Rattus norvegicus Cholinergic receptor nicotinic gamma subunit (Eif4e2)

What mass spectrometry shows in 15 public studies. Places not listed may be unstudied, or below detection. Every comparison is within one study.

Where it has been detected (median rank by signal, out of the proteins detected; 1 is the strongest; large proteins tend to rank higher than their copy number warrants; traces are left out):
ovary [rank 1300 of 2400 (1 study)]
INS-1E cells [rank 3100 of 10000 (1 study)]
neurointermediate lobe of pituitary [rank 3200 of 7800 (1 study)]
cardiomyocytes [rank 2900 of 5500 (1 study)]
RCS cells [rank 2300 of 3400 (1 study)]
spinal cord [rank 3400 of 7100 (1 study)]
frontal cortex [rank 3400 of 6700 (1 study)]
cultured neuronal cells [rank 3300 of 6300 (1 study)]
PC12 cells [rank 2700 of 3900 (1 study)]
INS-1 cells [rank 3500 of 5000 (1 study)]
heart [rank 4100 of 6700 (1 study)]
bone marrow mesenchymal stromal cells [rank 4500 of 7300 (1 study)]
brain [rank 4100 of 6100 (2 studies, 2700 to 5500)]
heart primordium [rank 4700 of 7200 (1 study)]

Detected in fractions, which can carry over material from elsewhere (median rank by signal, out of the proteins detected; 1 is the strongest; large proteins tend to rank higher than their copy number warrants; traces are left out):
INS-1E cells, nucleus [rank 2000 of 9300 (1 study)]
INS-1E cells, membranes [rank 2700 of 9300 (1 study)]

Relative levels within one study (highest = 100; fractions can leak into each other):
fractions of INS-1E cells: nucleus 100, membranes 46, whole 43, cytoplasm 32

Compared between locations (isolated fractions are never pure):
cytoplasm vs total lysate, in Rattus norvegicus INS-1E cells: 1.6-fold lower (n=3)
nucleus vs total lysate, in Rattus norvegicus INS-1E cells: 2.1-fold higher (n=3)